## Transmembrane protein 199 (TMEM199) in Sus scrofa

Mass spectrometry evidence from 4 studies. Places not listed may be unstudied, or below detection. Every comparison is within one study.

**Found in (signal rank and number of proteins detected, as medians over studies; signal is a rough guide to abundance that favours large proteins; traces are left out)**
- granulosa cells | #2600 of 4300 (1 study)
- pancreas | #3400 of 6500 (2 studies, 3300 to 3600)
- pancreatic ductal organoids | #4300 of 8300 (1 study)